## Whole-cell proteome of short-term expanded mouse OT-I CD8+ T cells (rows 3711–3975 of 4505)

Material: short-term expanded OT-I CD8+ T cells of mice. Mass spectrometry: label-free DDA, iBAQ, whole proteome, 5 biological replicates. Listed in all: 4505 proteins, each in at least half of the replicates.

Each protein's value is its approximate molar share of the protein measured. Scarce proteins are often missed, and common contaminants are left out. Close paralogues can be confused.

Symbol	Protein	Amount (ppm)	Seen in
Golga3	Golgin subfamily A member 3	3.9	5/5
Tp53bp1	TP53-binding protein 1	3.9	5/5
Tmlhe	Trimethyllysine dioxygenase, mitochondrial	3.9	5/5
Lss	Lanosterol synthase	3.9	5/5
Ubp1	Upstream-binding protein 1	3.9	5/5
Man2c1	Alpha-mannosidase 2C1	3.9	5/5
Fto	Alpha-ketoglutarate-dependent dioxygenase FTO	3.9	5/5
Ube4a	Ubiquitin conjugation factor E4 A	3.9	5/5
Hectd1	E3 ubiquitin-protein ligase HECTD1	3.9	5/5
Ccnh	Cyclin-H	3.9	3/5
Parl	Presenilin-associated rhomboid-like protein, mitochondrial	3.9	4/5
Exoc3	Exocyst complex component 3	3.9	5/5
Tmco6	Transmembrane and coiled-coil domain-containing protein 6	3.9	5/5
Dync1li2	Cytoplasmic dynein 1 light intermediate chain 2	3.9	5/5
Med25	Mediator of RNA polymerase II transcription subunit 25	3.9	5/5
Ccdc9	Coiled-coil domain-containing protein 9	3.9	4/5
Endod1	Endonuclease domain-containing 1 protein	3.9	5/5
Alcam	CD166 antigen	3.9	5/5
Mtch1	Mitochondrial carrier homolog 1	3.8	5/5
Alg2	Alpha-1,3/1,6-mannosyltransferase ALG2	3.8	5/5
Mtmr12	Myotubularin-related protein 12	3.8	5/5
Nxn	Nucleoredoxin	3.8	5/5
Prrc2a	Protein PRRC2A	3.8	5/5
Phf2	Lysine-specific demethylase PHF2	3.8	5/5
Fanci	Fanconi anemia group I protein homolog	3.8	5/5
Ckap2l	Cytoskeleton-associated protein 2-like	3.8	5/5
Ercc2	General transcription and DNA repair factor IIH helicase subunit XPD	3.8	5/5
Strn3	Striatin-3	3.8	4/5
Fuca1	Tissue alpha-L-fucosidase	3.8	4/5
Ppp1r21	Protein phosphatase 1 regulatory subunit 21	3.8	5/5
Coa7	Cytochrome c oxidase assembly factor 7	3.8	4/5
Rab3gap2	Rab3 GTPase-activating protein non-catalytic subunit	3.8	5/5
Mtmr6	Phosphatidylinositol-3,5-bisphosphate 3-phosphatase MTMR6	3.8	5/5
Vcl	Vinculin	3.8	5/5
Utrn	Utrophin	3.8	5/5
Crybg1	Crystallin beta-gamma domain containing 1	3.8	5/5
Anxa1	Annexin A1	3.8	5/5
Q3TTL0	Uncharacterized protein C3orf38 homolog	3.8	5/5
Ints11	Integrator complex subunit 11	3.7	5/5
Clcc1	Chloride channel CLIC-like protein 1	3.7	5/5
Myo5a	Unconventional myosin-Va	3.7	5/5
Mlkl	Mixed lineage kinase domain-like protein	3.7	5/5
Ube2r2	Ubiquitin-conjugating enzyme E2 R2	3.7	5/5
Scrn2	Secernin-2	3.7	5/5
Ehmt2	Histone-lysine N-methyltransferase EHMT2	3.7	5/5
Tacc1	Transforming acidic coiled-coil-containing protein 1	3.7	5/5
Zgpat	Zinc finger CCCH-type with G patch domain-containing protein	3.7	5/5
Mccc1	Methylcrotonoyl-CoA carboxylase subunit alpha, mitochondrial	3.7	5/5
Upf2	Regulator of nonsense transcripts 2	3.7	5/5
Ints8	Integrator complex subunit 8	3.7	5/5
Ttc39b	Tetratricopeptide repeat protein 39B	3.7	5/5
Kif20a	Kinesin-like protein KIF20A	3.7	5/5
Psap	Sulfated glycoprotein 1	3.7	5/5
Runx2	Runt-related transcription factor 2	3.7	5/5
Kdm3b	Lysine-specific demethylase 3B	3.7	5/5
Rabgap1	Rab GTPase-activating protein 1	3.7	5/5
Bcl2l1	Bcl-2-like protein 1	3.7	4/5
Ptges2	Prostaglandin E synthase 2	3.6	5/5
Gtf3c3	General transcription factor IIIC, polypeptide 3	3.6	5/5
Pc	Pyruvate carboxylase, mitochondrial	3.6	5/5
Icam2	Intercellular adhesion molecule 2	3.6	5/5
Fryl	FRY like transcription coactivator	3.6	5/5
Ccdc69	Coiled-coil domain-containing protein 69	3.6	5/5
Trappc6b	Trafficking protein particle complex subunit 6B	3.6	5/5
Btd	Biotinidase	3.6	4/5
Sdad1	Protein SDA1 homolog	3.6	5/5
Znf280c	Zinc finger protein 280C	3.6	5/5
Ppcs	Phosphopantothenate--cysteine ligase	3.6	4/5
Dcaf1	DDB1- and CUL4-associated factor 1	3.6	5/5
Pkn2	Serine/threonine-protein kinase N2	3.6	5/5
Chid1	Chitinase domain-containing protein 1	3.6	5/5
Cdk4	Cyclin-dependent kinase 4	3.6	5/5
Mia3	Transport and Golgi organization protein 1 homolog	3.6	5/5
Tor1b	Torsin-1B	3.6	5/5
Parg	Poly(ADP-ribose) glycohydrolase	3.6	5/5
Nnt	NAD(P) transhydrogenase, mitochondrial	3.6	5/5
Rps6ka4	Ribosomal protein S6 kinase alpha-4	3.6	5/5
Dnajb12	DnaJ homolog subfamily B member 12	3.6	4/5
Apaf1	Apoptotic protease-activating factor 1	3.6	5/5
Aars2	Alanine--tRNA ligase, mitochondrial	3.6	5/5
Scrib	Protein scribble homolog	3.5	5/5
Zfp362	Zinc finger protein 362	3.5	5/5
Cdca7	Cell division cycle-associated protein 7	3.5	4/5
Hycc1	Hyccin	3.5	5/5
Lrch1	Leucine-rich repeat and calponin homology domain-containing protein 1	3.5	5/5
Ctbs	Di-N-acetylchitobiase	3.5	4/5
Ctage5	cTAGE family member 5	3.5	5/5
Letmd1	LETM1 domain-containing protein 1	3.5	5/5
Vps51	Vacuolar protein sorting-associated protein 51 homolog	3.5	5/5
Bub1b	Mitotic checkpoint serine/threonine-protein kinase BUB1 beta	3.5	5/5
Atp11b	Phospholipid-transporting ATPase IF	3.5	5/5
Ppm1h	Protein phosphatase 1H	3.5	5/5
Nr3c1	Glucocorticoid receptor	3.5	5/5
Haus6	HAUS augmin-like complex, subunit 6	3.5	5/5
Clk3	Dual specificity protein kinase CLK3	3.5	5/5
Hdac10	Polyamine deacetylase HDAC10	3.5	4/5
Tom1	Target of Myb1 membrane trafficking protein	3.5	5/5
Naa16	N-alpha-acetyltransferase 16, NatA auxiliary subunit	3.5	5/5
Dars2	Aspartate--tRNA ligase, mitochondrial	3.5	5/5
Riok1	Serine/threonine-protein kinase RIO1	3.4	5/5
Klf2	Krueppel-like factor 2	3.4	5/5
Mllt3	Protein AF-9	3.4	5/5
Efr3a	Protein EFR3 homolog A	3.4	5/5
Ankle2	Ankyrin repeat and LEM domain-containing protein 2	3.4	5/5
Acp6	Lysophosphatidic acid phosphatase type 6	3.4	5/5
Ppfia1	Ppfia1 protein	3.4	5/5
Ndrg3	Protein NDRG3	3.4	4/5
Arfgef1	Brefeldin A-inhibited guanine nucleotide-exchange protein 1	3.4	5/5
Ccz1	Vacuolar fusion protein CCZ1 homolog	3.4	5/5
Snx20	Sorting nexin-20	3.4	4/5
Cfap36	Cilia- and flagella-associated protein 36	3.4	5/5
Nipbl	Nipped-B-like protein	3.4	5/5
Scyl2	SCY1-like protein 2	3.4	5/5
Mad2l1bp	MAD2L1-binding protein	3.4	5/5
Nsun4	5-cytosine rRNA methyltransferase NSUN4	3.4	5/5
Gla	Alpha-galactosidase A	3.4	5/5
Crebbp	Histone lysine acetyltransferase CREBBP	3.4	5/5
Helz2	3'-5' exoribonuclease HELZ2	3.4	5/5
Cwc25	Pre-mRNA-splicing factor CWC25 homolog	3.4	5/5
Cdca7l	Cell division cycle-associated 7-like protein	3.4	5/5
Otud4	OTU domain-containing protein 4	3.4	5/5
Gtf3c2	General transcription factor 3C polypeptide 2	3.4	5/5
Gripap1	GRIP1-associated protein 1	3.3	5/5
Pi4kb	Phosphatidylinositol 4-kinase beta	3.3	5/5
Slc35f2	Solute carrier family 35 member F2	3.3	5/5
Plbd2	Putative phospholipase B-like 2	3.3	5/5
Plcl2	Inactive phospholipase C-like protein 2	3.3	5/5
Mcm3ap	Germinal-center associated nuclear protein	3.3	5/5
Chd3	Chromodomain helicase DNA binding protein 3	3.3	5/5
Cmpk2	UMP-CMP kinase 2, mitochondrial	3.3	5/5
Dph2	2-(3-amino-3-carboxypropyl)histidine synthase subunit 2	3.3	4/5
Ptpra	Receptor-type tyrosine-protein phosphatase alpha	3.3	5/5
Myo18a	Unconventional myosin-XVIIIa	3.3	5/5
Dennd10	DENN domain-containing protein 10	3.3	5/5
Gns	N-acetylglucosamine-6-sulfatase	3.3	5/5
Chd8	Chromodomain-helicase-DNA-binding protein 8	3.3	5/5
Cog3	Conserved oligomeric Golgi complex subunit 3	3.3	5/5
Acox3	Peroxisomal acyl-coenzyme A oxidase 3	3.3	5/5
Arhgap27	Rho GTPase-activating protein 27	3.3	5/5
Zfp871	Zinc finger protein 871	3.3	5/5
Kcmf1	E3 ubiquitin-protein ligase KCMF1	3.3	4/5
Nup42	Nucleoporin NUP42	3.3	5/5
Itgb3	Integrin beta-3	3.2	5/5
Polr2g	DNA-directed RNA polymerase II subunit RPB7	3.2	3/5
Znf830	Zinc finger protein 830	3.2	5/5
Gpalpp1	GPALPP motifs-containing protein 1	3.2	5/5
Brd3	Bromodomain-containing protein 3	3.2	5/5
Abhd6	Monoacylglycerol lipase ABHD6	3.2	5/5
Fn3krp	Ketosamine-3-kinase	3.2	5/5
Sp140	Sp140 nuclear body protein	3.2	5/5
Ap4s1	AP-4 complex subunit sigma-1	3.2	5/5
Exoc1	Exocyst complex component 1	3.2	5/5
Arhgef7	Rho guanine nucleotide exchange factor 7	3.2	4/5
Trim56	E3 ubiquitin-protein ligase TRIM56	3.2	5/5
Gcc1	GRIP and coiled-coil domain-containing protein 1	3.2	5/5
Q8C708	Transmembrane protein C16orf54 homolog	3.2	5/5
Lrr1	Leucine-rich repeat protein 1	3.2	5/5
Rbm15b	Putative RNA-binding protein 15B	3.2	5/5
Rabl6	Rab-like protein 6	3.2	5/5
Erich1	Glutamate-rich protein 1	3.2	4/5
Rdh14	Retinol dehydrogenase 14	3.2	5/5
Armt1	Damage-control phosphatase ARMT1	3.2	5/5
Aamdc	Mth938 domain-containing protein	3.1	3/5
Mpg	DNA-3-methyladenine glycosylase	3.1	5/5
Slc12a7	Solute carrier family 12 member 7	3.1	5/5
Nom1	Nucleolar MIF4G domain-containing protein 1	3.1	5/5
Syap1	Synapse-associated protein 1	3.1	3/5
Ints2	Integrator complex subunit 2	3.1	5/5
Ncoa3	Nuclear receptor coactivator 3	3.1	5/5
Ndufaf3	NADH dehydrogenase [ubiquinone] 1 alpha subcomplex assembly factor 3	3.1	4/5
Ska3	SKA complex subunit 3	3.1	4/5
Amfr	E3 ubiquitin-protein ligase AMFR	3.1	5/5
Diaph3	Protein diaphanous homolog 3	3.1	5/5
Strn4	Striatin-4	3.1	5/5
Naf1	H/ACA ribonucleoprotein complex non-core subunit NAF1	3.1	4/5
Pogz	Pogo transposable element with ZNF domain	3.1	5/5
Bles03	UPF0696 protein C11orf68 homolog	3.1	4/5
Tlk2	Serine/threonine-protein kinase tousled-like 2	3.1	5/5
Slc38a1	Sodium-coupled neutral amino acid symporter 1	3.1	4/5
Med16	Mediator of RNA polymerase II transcription subunit 16	3.1	5/5
Prmt6	Protein arginine N-methyltransferase 6	3.1	4/5
Atxn2	Ataxin-2	3.1	4/5
Ep400	E1A-binding protein p400	3.1	5/5
Snx15	Sorting nexin-15	3	5/5
Tlk1	Serine/threonine-protein kinase tousled-like 1	3	5/5
Taf4	TATA-box binding protein associated factor 4	3	5/5
Atg7	Ubiquitin-like modifier-activating enzyme ATG7	3	5/5
Rtel1	Regulator of telomere elongation helicase 1	3	5/5
Derpc	Decreased expression in renal and prostate cancer protein	3	5/5
Mcat	Malonyl-CoA-acyl carrier protein transacylase, mitochondrial	3	4/5
Stau1	Double-stranded RNA-binding protein Staufen homolog 1	3	5/5
Golga7	Golgin subfamily A member 7	3	5/5
Casp6	Caspase-6	3	5/5
Anapc5	Anaphase-promoting complex subunit 5	3	5/5
Ttf1	Transcription termination factor 1	2.9	5/5
Kifbp	KIF-binding protein	2.9	5/5
Crtc3	CREB-regulated transcription coactivator 3	2.9	5/5
Exoc8	Exocyst complex component 8	2.9	5/5
Mier1	Mesoderm induction early response protein 1	2.9	5/5
Rdh12	Retinol dehydrogenase 12	2.9	5/5
Nr2c2	Nuclear receptor subfamily 2 group C member 2	2.9	5/5
Brat1	Integrator complex assembly factor BRAT1	2.9	5/5
Alg8	Dolichyl pyrophosphate Glc1Man9GlcNAc2 alpha-1,3-glucosyltransferase	2.9	5/5
Gbe1	1,4-alpha-glucan-branching enzyme	2.9	5/5
Vamp7	Vesicle-associated membrane protein 7	2.9	3/5
Acbd6	Acyl-CoA-binding domain-containing protein 6	2.9	5/5
Nacc1	Nucleus accumbens-associated protein 1	2.9	5/5
Zc3h12d	Probable ribonuclease ZC3H12D	2.9	5/5
Mdn1	Midasin	2.9	5/5
Pcnt	Pericentrin	2.9	5/5
Secisbp2	Selenocysteine insertion sequence-binding protein 2	2.9	3/5
Camk1d	Calcium/calmodulin-dependent protein kinase type 1D	2.9	5/5
Esf1	ESF1 homolog	2.9	5/5
Abi3	ABI gene family member 3	2.9	5/5
Champ1	Chromosome alignment-maintaining phosphoprotein 1	2.8	5/5
Txnrd2	Thioredoxin reductase 2, mitochondrial	2.8	5/5
Bach2	Transcription regulator protein BACH2	2.8	5/5
Mtfr1l	Mitochondrial fission regulator 1-like	2.8	4/5
Smc5	Structural maintenance of chromosomes protein 5	2.8	5/5
Bud13	BUD13 homolog	2.8	5/5
Anapc4	Anaphase-promoting complex subunit 4	2.8	5/5
Spg7	Mitochondrial inner membrane m-AAA protease component paraplegin	2.8	5/5
Sidt2	SID1 transmembrane family member 2	2.8	5/5
Vsir	V-type immunoglobulin domain-containing suppressor of T-cell activation	2.8	4/5
Usp38	Ubiquitin carboxyl-terminal hydrolase 38	2.8	5/5
Spata13	Spermatogenesis-associated protein 13	2.8	5/5
Strip1	Striatin-interacting protein 1	2.8	5/5
Gnl3l	Guanine nucleotide-binding protein-like 3-like protein	2.8	5/5
Gopc	Golgi-associated PDZ and coiled-coil motif-containing protein	2.8	4/5
Acap2	Arf-GAP with coiled-coil, ANK repeat and PH domain-containing protein 2	2.8	5/5
Aftph	Aftiphilin	2.8	5/5
Zc3h7b	Zinc finger CCCH type containing 7B	2.8	5/5
Trafd1	TRAF-type zinc finger domain-containing protein 1	2.8	5/5
Actr10	Actin-related protein 10	2.8	5/5
Micu2	Calcium uptake protein 2, mitochondrial	2.8	5/5
Sqstm1	Sequestosome-1	2.8	4/5
Tgs1	Trimethylguanosine synthase	2.8	5/5
Zmynd11	Zinc finger MYND domain-containing protein 11	2.8	5/5
Spryd4	SPRY domain-containing protein 4	2.8	5/5
Akirin2	Akirin-2	2.8	3/5
Rab19	Ras-related protein Rab-19	2.8	5/5
Paip1	Polyadenylate-binding protein-interacting protein 1	2.7	4/5
Hltf	Helicase-like transcription factor	2.7	5/5
Khdc4	KH homology domain-containing protein 4	2.7	5/5
Gcfc2	Intron Large complex component GCFC2	2.7	5/5
Hira	Protein HIRA	2.7	4/5
Orc4	Origin recognition complex subunit 4	2.7	4/5
Suds3	Sin3 histone deacetylase corepressor complex component SDS3	2.7	3/5
Gne	Bifunctional UDP-N-acetylglucosamine 2-epimerase/N-acetylmannosamine kinase	2.7	5/5
Xpo4	Exportin-4	2.7	5/5
Snip1	Smad nuclear-interacting protein 1	2.7	5/5
Focad	Focadhesin	2.7	5/5
Washc5	WASH complex subunit 5	2.7	5/5
Nagk	N-acetyl-D-glucosamine kinase	2.6	5/5
Serpine2	Glia-derived nexin	2.6	4/5
Washc4	WASH complex subunit 4	2.6	5/5
Phip	PH-interacting protein	2.6	5/5
Nuf2	Kinetochore protein Nuf2	2.6	5/5
Ctu2	Cytoplasmic tRNA 2-thiolation protein 2	2.6	5/5
Arap1	Arf-GAP with Rho-GAP domain, ANK repeat and PH domain-containing protein 1	2.6	5/5
Ccnl2	Cyclin-L2	2.6	5/5
Prcp	Lysosomal Pro-X carboxypeptidase	2.6	5/5
Ciz1	Cip1-interacting zinc-finger protein	2.6	5/5
Srpk2	SRSF protein kinase 2	2.6	5/5
Galnt1	Polypeptide N-acetylgalactosaminyltransferase 1	2.6	5/5